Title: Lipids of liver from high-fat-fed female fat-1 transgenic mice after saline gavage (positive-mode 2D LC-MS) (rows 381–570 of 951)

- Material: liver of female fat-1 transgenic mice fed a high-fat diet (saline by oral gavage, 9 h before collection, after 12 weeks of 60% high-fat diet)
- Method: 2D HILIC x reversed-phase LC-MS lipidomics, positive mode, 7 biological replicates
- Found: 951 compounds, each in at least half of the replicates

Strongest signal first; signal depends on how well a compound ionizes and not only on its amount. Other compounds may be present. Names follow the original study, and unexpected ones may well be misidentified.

TG 10:1_16:0_18:2; PC 30:1; PE 40:7; TG O-61:17; PC 5:0;COOH_30:2; PE 17:1_22:6; TG 16:0_18:1_20:4; PC O-18:1_22:6; DG 18:3_22:6; DG 16:0_16:0; SM 38:0;O2; SM 18:1;O2/18:3; LPC 16:0; PC O-36:1; DG 22:6_22:6; LPC 24:0; CL 36:3_36:3; PE 16:0_16:1; DG 18:2_18:4; HexCer 17:1;O2/16:0; NAE 21:2; DG 17:1_18:2; PE 19:0_20:4; PE 6:0;COOH_16:0; PI 18:1_20:4; PA 50:3.
NAE 21:1; Cer 17:1;O2/16:0; NAE 14:1; PC O-34:2; PC 18:1_22:4;COOH; Cer 18:2;O2/16:0; PE 18:1_18:2; CAR 14:0; SM 44:2;O2; Cer 18:2;O2/18:0; PC 18:0_22:4; PC P-45:14; Cer 17:0;O2/26:1; DG 20:2; LPC 18:0; NAE 18:5; PE 15:0_22:6; SM 42:2;O3; PE P-17:0_20:4; PC 19:0_18:1; PI 40:5; NAE 17:1; PC O-20:0_20:4; NAE 16:4; PC O-41:11; CL 74:7.
CL 36:4_38:6; PE 16:0_18:1; TG O-18:2_20:6; PE 4:0_19:1CHO; PI 40:4; PFAA 18:0; Cer 43:4;O2; HexCer 25:1;O3; Cer 18:2;O/22:0; PE 42:10; NAE 21:5; PE 17:1_18:1; PC 36:6; PE 40:9; PC O-40:3; DG O-41:10; PFAA 16:0; NAE 20:5; TG 16:0_18:3_20:5; NAE 18:4; PA 50:4; TG 50:7;COOH; HexCer 38:4;O3; SM 18:1;O2/24:1;O; CerPI 32:4;O2; PE P-18:0_18:1.
PE 18:0_7:1CHO; MG O-28:6; TG 18:1_18:1_18:2;O2; CAR 25:3; CL 34:2_40:7; PE P-18:1_18:1; HexCer 36:4;O2; PE P-18:2_20:4; TG 18:1_18:3_20:3; TG O-59:12; PE 16:0_16:0; TG 18:1_18:2_24:6; PC 18:0_9:0;CHO; PC O-40:8; PC 18:0_24:5; PC 18:0_17:2COOH; PE P-18:1_18:2; PC 35:4;COOH; PE 20:3COOH_18:1; PC 15:0_16:1; PE 40:8; DG 16:0_22:6; TG 16:0_18:1_22:6;O; PE 42:9; TG O-18:0_16:0_18:0; TG 14:0_18:2_22:6;O3.
Cer 16:1;O2/16:0; PE 17:0_18:1; MG 18:2; DG P-5:0_10:1; PG 18:1_18:1; TG 18:1_20:4_22:5; TG 18:1_18:2_18:2;O2; PC 38:5;COOH; TG 16:0_18:2_22:6;O; PC P-41:12; PC 18:2_22:4;COOH; TG 48:6;COOH; CerPI 31:5;O2; PE 16:0_18:0; PE O-18:0_22:4; PA 48:3; MG 18:0; PE O-40:7; SM 41:3;O2; DG O-15:2_18:2; SM 42:4;O2; SM 40:1;O3; SHexCer 38:2;O2; PFAA 18:2; MG O-26:6; PC 34:2.
PG O-28:0_18:1; PC 5:0;COOH_28:2; PE P-20:0_22:6; PE 18:0_20:3; TG O-61:14; PC 15:0COOH_22:6; PE 16:0_8:1COOH; PC 18:3_18:3; PC 40:3; WE O-21:4; DG 17:0_18:1; PE 20:4_18:0; PFAA 16:2; PC O-18:0_16:0; PE 22:5COOH_16:0; TG O-59:16; PE 16:0_9:1COOH; PC 18:0_20:3CHO; PE 4:0CHO_18:0; PC 14:0_18:1COOH; MG O-15:2; PC 13:0_19:0;COOH; TG 18:0_18:1_20:4; LPC 22:0; PC 18:0_22:5;COOH; SM 60:3;O3.
PC O-18:4_18:0; PC 16:0_18:1COOH; MG 18:1; PE P-16:0_18:2; PC 16:0_22:5CHO; PC 18:1_20:3;COOH; PE O-46:15; Cer 42:4;O2; PC 18:1_22:1;CHO; PE 20:4_22:6; PC 18:0_24:4; CAR 12:0; TG 18:0_18:1_18:3; DG O-20:4; PFAA 22:1; PC P-39:10; TG 5:0_18:1_18:2; TG 18:0_18:0_20:0; TG 5:0_18:1_18:1; PE O-43:13; PC 22:6_22:6; PE P-40:7; LPE P-16:0; TG 34:1_20:6; TG 16:0_17:0_18:0; Cer 16:0;O2/16:0.
SM 36:0;O3; PC O-16:1_20:5; PI 22:6_16:0; TG 17:0_18:0_18:0; PE 22:5COOH_18:1; PG 18:0_20:4; SM 44:1;O2; TG 16:0_22:6_24:4.